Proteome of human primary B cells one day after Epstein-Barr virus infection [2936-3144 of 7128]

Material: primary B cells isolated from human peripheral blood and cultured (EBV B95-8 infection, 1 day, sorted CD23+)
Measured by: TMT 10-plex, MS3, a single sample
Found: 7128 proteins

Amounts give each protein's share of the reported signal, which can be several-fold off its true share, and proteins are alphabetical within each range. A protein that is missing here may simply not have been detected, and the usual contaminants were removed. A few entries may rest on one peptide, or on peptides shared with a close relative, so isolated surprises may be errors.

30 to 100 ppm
gene name,protein id,protein,matched species
AATF,Q9NY61,Protein AATF,Homo sapiens
ABCB7,O75027,"Iron-sulfur clusters transporter ABCB7, mitochondrial",Homo sapiens
ACACA,Q13085,Acetyl-CoA carboxylase 1,Homo sapiens
ADO,Q96SZ5,2-aminoethanethiol dioxygenase,Homo sapiens
ANP32B,Q92688,Acidic leucine-rich nuclear phosphoprotein 32 family member B,Homo sapiens
ARHGAP35,Q9NRY4,Rho GTPase-activating protein 35,Homo sapiens
ASL,P04424,Argininosuccinate lyase,Homo sapiens
ASNS,P08243,Asparagine synthetase [glutamine-hydrolyzing],Homo sapiens
ATP5MG,O75964,"ATP synthase F(0) complex subunit g, mitochondrial",Homo sapiens
BCAT2,O15382,"Branched-chain-amino-acid aminotransferase, mitochondrial",Homo sapiens
BDP1,A6H8Y1,Transcription factor TFIIIB component B'' homolog,Homo sapiens
BLTP3B,A0JNW5,Bridge-like lipid transfer protein family member 3B,Homo sapiens
BMP2K,Q9NSY1,BMP-2-inducible protein kinase,Homo sapiens
BUD31,P41223,Protein BUD31 homolog,Homo sapiens
CALD1,Q05682,Caldesmon,Homo sapiens
CCDC12,Q8WUD4,Coiled-coil domain-containing protein 12,Homo sapiens
CCDC43,Q96MW1,Coiled-coil domain-containing protein 43,Homo sapiens
CCZ1,P86791,Vacuolar fusion protein CCZ1 homolog,Homo sapiens
CDK19,Q9BWU1,Cyclin-dependent kinase 19,Homo sapiens
CEP43,O95684,Centrosomal protein 43,Homo sapiens
CHMP5,Q9NZZ3,Charged multivesicular body protein 5,Homo sapiens
CKAP4,Q07065,Cytoskeleton-associated protein 4,Homo sapiens
CLP1,Q92989,Polyribonucleotide 5'-hydroxyl-kinase Clp1,Homo sapiens
COG4,Q9H9E3,Conserved oligomeric Golgi complex subunit 4,Homo sapiens
CORO1B,Q9BR76,Coronin-1B,Homo sapiens
CRACR2A,Q9BSW2,EF-hand calcium-binding domain-containing protein 4B,Homo sapiens
CTSZ,Q9UBR2,Cathepsin Z,Homo sapiens
CYB5R4,Q7L1T6,Cytochrome b5 reductase 4,Homo sapiens
DAGLB,Q8NCG7,Diacylglycerol lipase-beta,Homo sapiens
DARS2,Q6PI48,"Aspartate--tRNA ligase, mitochondrial",Homo sapiens
DCTN4,Q9UJW0,Dynactin subunit 4,Homo sapiens
DCTN6,O00399,Dynactin subunit 6,Homo sapiens
DERA,Q9Y315,Deoxyribose-phosphate aldolase,Homo sapiens
DPPA4,Q7L190,Developmental pluripotency-associated protein 4,Homo sapiens
DTD1,Q8TEA8,D-aminoacyl-tRNA deacylase 1,Homo sapiens
EIF2B2,P49770,Translation initiation factor eIF2B subunit beta,Homo sapiens
EIF4A1,P60842,Eukaryotic initiation factor 4A-I,Homo sapiens
ELF2,Q15723,ETS-related transcription factor Elf-2,Homo sapiens
EPG5,Q9HCE0,Ectopic P granules protein 5 homolog,Homo sapiens
ERLEC1,Q96DZ1,Endoplasmic reticulum lectin 1,Homo sapiens
ETF1,P62495,Eukaryotic peptide chain release factor subunit 1,Homo sapiens
ETS1,P14921,Protein C-ets-1,Homo sapiens
EXOC5,O00471,Exocyst complex component 5,Homo sapiens
FAM136A,Q96C01,Protein FAM136A,Homo sapiens
FARS2,O95363,"Phenylalanine--tRNA ligase, mitochondrial",Homo sapiens
FBH1,Q8NFZ0,F-box DNA helicase 1,Homo sapiens
FCGR2B,P31994,Low affinity immunoglobulin gamma Fc region receptor II-b,Homo sapiens
FKBP8,Q14318,Peptidyl-prolyl cis-trans isomerase FKBP8,Homo sapiens
FLAD1,Q8NFF5,FAD synthase,Homo sapiens
FLYWCH2,Q96CP2,FLYWCH family member 2,Homo sapiens
FOSL2,P15408,Fos-related antigen 2,Homo sapiens
FOXK2,Q01167,Forkhead box protein K2,Homo sapiens
FTH1,P02794,Ferritin heavy chain,Homo sapiens
GALNT7,Q86SF2,N-acetylgalactosaminyltransferase 7,Homo sapiens
gB,P03188,Envelope glycoprotein B,Epstein-Barr virus
GGPS1,O95749,Geranylgeranyl pyrophosphate synthase,Homo sapiens
GIGYF1,O75420,GRB10-interacting GYF protein 1,Homo sapiens
GNA12,Q03113,Guanine nucleotide-binding protein subunit alpha-12,Homo sapiens
GOLPH3,Q9H4A6,Golgi phosphoprotein 3,Homo sapiens
GTF2H2,Q13888,General transcription factor IIH subunit 2,Homo sapiens
GTF3C2,Q8WUA4,General transcription factor 3C polypeptide 2,Homo sapiens
HEXA,P06865,Beta-hexosaminidase subunit alpha,Homo sapiens
HS1BP3,Q53T59,HCLS1-binding protein 3,Homo sapiens
HSPBP1,Q9NZL4,Hsp70-binding protein 1,Homo sapiens
INTS9,Q9NV88,Integrator complex subunit 9,Homo sapiens
IPO9,Q96P70,Importin-9,Homo sapiens
IRF2,P14316,Interferon regulatory factor 2,Homo sapiens
KAT2A,Q92830,Histone acetyltransferase KAT2A,Homo sapiens
KCNAB2,Q13303,Voltage-gated potassium channel subunit beta-2,Homo sapiens
KDM1B,Q8NB78,Lysine-specific histone demethylase 2,Homo sapiens
LMAN1,P49257,Protein ERGIC-53,Homo sapiens
LRRC40,Q9H9A6,Leucine-rich repeat-containing protein 40,Homo sapiens
LRRFIP2,Q9Y608,Leucine-rich repeat flightless-interacting protein 2,Homo sapiens
LYPLAL1,Q5VWZ2,Lysophospholipase-like protein 1,Homo sapiens
MAP3K2,Q9Y2U5,Mitogen-activated protein kinase kinase kinase 2,Homo sapiens
MAP4K2,Q12851,Mitogen-activated protein kinase kinase kinase kinase 2,Homo sapiens
MAPK3,P27361,Mitogen-activated protein kinase 3,Homo sapiens
MAPKAPK3,Q16644,MAP kinase-activated protein kinase 3,Homo sapiens
MAVS,Q7Z434,Mitochondrial antiviral-signaling protein,Homo sapiens
MCRIP1,C9JLW8,Mapk-regulated corepressor-interacting protein 1,Homo sapiens
MCUR1,Q96AQ8,Mitochondrial calcium uniporter regulator 1,Homo sapiens
MEAF6,Q9HAF1,Chromatin modification-related protein MEAF6,Homo sapiens
METTL26,Q96S19,Methyltransferase-like 26,Homo sapiens
MIEF1,Q9NQG6,Mitochondrial dynamics protein MIEF1,Homo sapiens
MON2,Q7Z3U7,Protein MON2 homolog,Homo sapiens
MRGBP,Q9NV56,MRG/MORF4L-binding protein,Homo sapiens
MRPL37,Q9BZE1,Large ribosomal subunit protein mL37,Homo sapiens
MRPL47,Q9HD33,Large ribosomal subunit protein uL29m,Homo sapiens
MTG1,Q9BT17,Mitochondrial ribosome-associated GTPase 1,Homo sapiens
MTHFR,P42898,Methylenetetrahydrofolate reductase (NADPH),Homo sapiens
MTHFS,P49914,5-formyltetrahydrofolate cyclo-ligase,Homo sapiens
MTHFSD,Q2M296,Methenyltetrahydrofolate synthase domain-containing protein,Homo sapiens
MTPAP,Q9NVV4,"Poly(A) RNA polymerase, mitochondrial",Homo sapiens
MTR,Q99707,Methionine synthase,Homo sapiens
MYCBP,Q99417,c-Myc-binding protein,Homo sapiens
NBEA,Q8NFP9,Neurobeachin,Homo sapiens
NDUFA13,Q9P0J0,NADH dehydrogenase [ubiquinone] 1 alpha subcomplex subunit 13,Homo sapiens
NDUFS3,O75489,"NADH dehydrogenase [ubiquinone] iron-sulfur protein 3, mitochondrial",Homo sapiens
NDUFS8,O00217,"NADH dehydrogenase [ubiquinone] iron-sulfur protein 8, mitochondrial",Homo sapiens
NFKBIA,P25963,NF-kappa-B inhibitor alpha,Homo sapiens
NIT1,Q86X76,Deaminated glutathione amidase,Homo sapiens
NKAP,Q8N5F7,NF-kappa-B-activating protein,Homo sapiens
NKIRAS2,Q9NYR9,NF-kappa-B inhibitor-interacting Ras-like protein 2,Homo sapiens
NOL11,Q9H8H0,Nucleolar protein 11,Homo sapiens
NOSIP,Q9Y314,Nitric oxide synthase-interacting protein,Homo sapiens
NOTCH2,Q04721,Neurogenic locus notch homolog protein 2,Homo sapiens
NRDC,O43847,Nardilysin,Homo sapiens
NSDHL,Q15738,"Sterol-4-alpha-carboxylate 3-dehydrogenase, decarboxylating",Homo sapiens
NSMCE1,Q8WV22,Non-structural maintenance of chromosomes element 1 homolog,Homo sapiens
NUDCD1,Q96RS6,NudC domain-containing protein 1,Homo sapiens
NUDT21,O43809,Cleavage and polyadenylation specificity factor subunit 5,Homo sapiens
OFD1,O75665,Centriole and centriolar satellite protein OFD1,Homo sapiens
OPTN,Q96CV9,Optineurin,Homo sapiens
ORC3,Q9UBD5,Origin recognition complex subunit 3,Homo sapiens
OXSR1,O95747,Serine/threonine-protein kinase OSR1,Homo sapiens
P2RY10,O00398,Putative P2Y purinoceptor 10,Homo sapiens
PAG1,Q9NWQ8,Phosphoprotein associated with glycosphingolipid-enriched microdomains 1,Homo sapiens
PAICS,P22234,Bifunctional phosphoribosylaminoimidazole carboxylase/phosphoribosylaminoimidazole succinocarboxamide synthetase,Homo sapiens
PAWR,Q96IZ0,PRKC apoptosis WT1 regulator protein,Homo sapiens
PBDC1,Q9BVG4,Protein PBDC1,Homo sapiens
PDK3,Q15120,"[Pyruvate dehydrogenase (acetyl-transferring)] kinase isozyme 3, mitochondrial",Homo sapiens
PDPK1,O15530,3-phosphoinositide-dependent protein kinase 1,Homo sapiens
PHAX,Q9H814,Phosphorylated adapter RNA export protein,Homo sapiens
PHF23,Q9BUL5,PHD finger protein 23,Homo sapiens
PHF8,Q9UPP1,Histone lysine demethylase PHF8,Homo sapiens
PHYKPL,Q8IUZ5,5-phosphohydroxy-L-lysine phospho-lyase,Homo sapiens
PI4K2A,Q9BTU6,Phosphatidylinositol 4-kinase type 2-alpha,Homo sapiens
PIK3CA,P42336,"Phosphatidylinositol 4,5-bisphosphate 3-kinase catalytic subunit alpha isoform",Homo sapiens
PITHD1,Q9GZP4,PITH domain-containing protein 1,Homo sapiens
PLXNC1,O60486,Plexin-C1,Homo sapiens
PMS2,P54278,Mismatch repair endonuclease PMS2,Homo sapiens
PNO1,Q9NRX1,RNA-binding protein PNO1,Homo sapiens
POLR2M,P0CAP2,DNA-directed RNA polymerase II subunit GRINL1A,Homo sapiens
POU2F2,P09086,"POU domain, class 2, transcription factor 2",Homo sapiens
PPHLN1,Q8NEY8,Periphilin-1,Homo sapiens
PPID,Q08752,Peptidyl-prolyl cis-trans isomerase D,Homo sapiens
PPP1CB,P62140,Serine/threonine-protein phosphatase PP1-beta catalytic subunit,Homo sapiens
PPP1R7,Q15435,Protein phosphatase 1 regulatory subunit 7,Homo sapiens
PPP1R8,Q12972,Nuclear inhibitor of protein phosphatase 1,Homo sapiens
PRKRA,O75569,Interferon-inducible double-stranded RNA-dependent protein kinase activator A,Homo sapiens
PRMT1,Q99873,Protein arginine N-methyltransferase 1,Homo sapiens
PRPF19,Q9UMS4,Pre-mRNA-processing factor 19,Homo sapiens
PRPSAP2,O60256,Phosphoribosyl pyrophosphate synthase-associated protein 2,Homo sapiens
PSMD5,Q16401,26S proteasome non-ATPase regulatory subunit 5,Homo sapiens
PTGES3,Q15185,Prostaglandin E synthase 3,Homo sapiens
PWP1,Q13610,Periodic tryptophan protein 1 homolog,Homo sapiens
R3HCC1L,Q7Z5L2,Coiled-coil domain-containing protein R3HCC1L,Homo sapiens
RALGAPB,Q86X10,Ral GTPase-activating protein subunit beta,Homo sapiens
RAP1A,P62834,Ras-related protein Rap-1A,Homo sapiens
RB1CC1,Q8TDY2,RB1-inducible coiled-coil protein 1,Homo sapiens
RBM45,Q8IUH3,RNA-binding protein 45,Homo sapiens
RFX7,Q2KHR2,DNA-binding protein RFX7,Homo sapiens
RNF167,Q9H6Y7,E3 ubiquitin-protein ligase RNF167,Homo sapiens
RNF214,Q8ND24,RING finger protein 214,Homo sapiens
RPF1,Q9H9Y2,Ribosome production factor 1,Homo sapiens
RRAS2,P62070,Ras-related protein R-Ras2,Homo sapiens
RSRC1,Q96IZ7,Serine/Arginine-related protein 53,Homo sapiens
SAR1B,Q9Y6B6,Small COPII coat GTPase SAR1B,Homo sapiens
SARM1,Q6SZW1,NAD(+) hydrolase SARM1,Homo sapiens
SCPEP1,Q9HB40,Retinoid-inducible serine carboxypeptidase,Homo sapiens
SDCCAG8,Q86SQ7,Serologically defined colon cancer antigen 8,Homo sapiens
SEC61B,P60468,Protein transport protein Sec61 subunit beta,Homo sapiens
SEL1L,Q9UBV2,Protein sel-1 homolog 1,Homo sapiens
SEPTIN8,Q92599,Septin-8,Homo sapiens
SKP1,P63208,S-phase kinase-associated protein 1,Homo sapiens
SLC25A11,Q02978,Mitochondrial 2-oxoglutarate/malate carrier protein,Homo sapiens
SNAPIN,O95295,SNARE-associated protein Snapin,Homo sapiens
SNX3,O60493,Sorting nexin-3,Homo sapiens
SPAST,Q9UBP0,Spastin,Homo sapiens
STEEP1,Q9H5V9,STING ER exit protein,Homo sapiens
STK17B,O94768,Serine/threonine-protein kinase 17B,Homo sapiens
STK25,O00506,Serine/threonine-protein kinase 25,Homo sapiens
STX4,Q12846,Syntaxin-4,Homo sapiens
SUMO1,P63165,Small ubiquitin-related modifier 1,Homo sapiens
SURF1,Q15526,Surfeit locus protein 1,Homo sapiens
TADA3,O75528,Transcriptional adapter 3,Homo sapiens
TFE3,P19532,Transcription factor E3,Homo sapiens
THNSL1,Q8IYQ7,Threonine synthase-like 1,Homo sapiens
THUMPD3,Q9BV44,tRNA (guanine(6)-N(2))-methyltransferase THUMP3,Homo sapiens
TMEM30A,Q9NV96,Cell cycle control protein 50A,Homo sapiens
TOLLIP,Q9H0E2,Toll-interacting protein,Homo sapiens
TRAF2,Q12933,TNF receptor-associated factor 2,Homo sapiens
TRNT1,Q96Q11,"CCA tRNA nucleotidyltransferase 1, mitochondrial",Homo sapiens
TTC1,Q99614,Tetratricopeptide repeat protein 1,Homo sapiens
TTC9,Q92623,Tetratricopeptide repeat protein 9A,Homo sapiens
TTLL12,Q14166,Tubulin--tyrosine ligase-like protein 12,Homo sapiens
TYW1,Q9NV66,S-adenosyl-L-methionine-dependent tRNA 4-demethylwyosine synthase TYW1,Homo sapiens
U2AF1,Q01081,Splicing factor U2AF 35 kDa subunit,Homo sapiens
UBE2M,P61081,NEDD8-conjugating enzyme Ubc12,Homo sapiens
UCHL5,Q9Y5K5,Ubiquitin carboxyl-terminal hydrolase isozyme L5,Homo sapiens
UFC1,Q9Y3C8,Ubiquitin-fold modifier-conjugating enzyme 1,Homo sapiens
UQCRFS1P1,P0C7P4,Putative cytochrome b-c1 complex subunit Rieske-like protein 1,Homo sapiens
UQCRQ,O14949,Cytochrome b-c1 complex subunit 8,Homo sapiens
USE1,Q9NZ43,Vesicle transport protein USE1,Homo sapiens
USP4,Q13107,Ubiquitin carboxyl-terminal hydrolase 4,Homo sapiens
UTP3,Q9NQZ2,Something about silencing protein 10,Homo sapiens
VAMP7,P51809,Vesicle-associated membrane protein 7,Homo sapiens
VRK1,Q99986,Serine/threonine-protein kinase VRK1,Homo sapiens
WIPI2,Q9Y4P8,WD repeat domain phosphoinositide-interacting protein 2,Homo sapiens
YEATS2,Q9ULM3,YEATS domain-containing protein 2,Homo sapiens
ZBTB24,O43167,Zinc finger and BTB domain-containing protein 24,Homo sapiens
ZBTB33,Q86T24,Transcriptional regulator Kaiso,Homo sapiens
ZFP91,Q96JP5,E3 ubiquitin-protein ligase ZFP91,Homo sapiens
ZFTRAF1,P0DTL6,Zinc finger TRAF-type-containing protein 1,Homo sapiens
ZNF131,P52739,Zinc finger protein 131,Homo sapiens
ZNF292,O60281,Zinc finger protein 292,Homo sapiens
ZNF330,Q9Y3S2,Zinc finger protein 330,Homo sapiens
ZNF451,Q9Y4E5,E3 SUMO-protein ligase ZNF451,Homo sapiens
ZNF598,Q86UK7,E3 ubiquitin-protein ligase ZNF598,Homo sapiens